== CELE_ZC443.1 NADP-dependent oxidoreductase domain-containing protein, Caenorhabditis elegans [Q23320] ==

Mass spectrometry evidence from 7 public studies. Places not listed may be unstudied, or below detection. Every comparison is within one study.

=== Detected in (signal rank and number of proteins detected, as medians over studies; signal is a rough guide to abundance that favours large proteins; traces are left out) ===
• dauer larva; rank 1600 of 3100 (1 study)
• whole animal; rank 2000 of 4300 (1 study)
• young adult; rank 2100 of 4900 (1 study)
• whole organism; rank 2900 of 5100 (3 studies, 2500 to 3100)

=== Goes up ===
• young adult Caenorhabditis elegans worms; vhl-1(ok161) mutant vs wild type: 1.9-fold (n=3)

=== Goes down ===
• whole daf-2(e1370) mutant Caenorhabditis elegans larvae; L3 larvae (exiting dauer) vs dauer larvae: 9.2-fold (n=3)
• insoluble protein aggregates from Caenorhabditis elegans; day 6 vs day 0, wild type: 1.8-fold (n=3)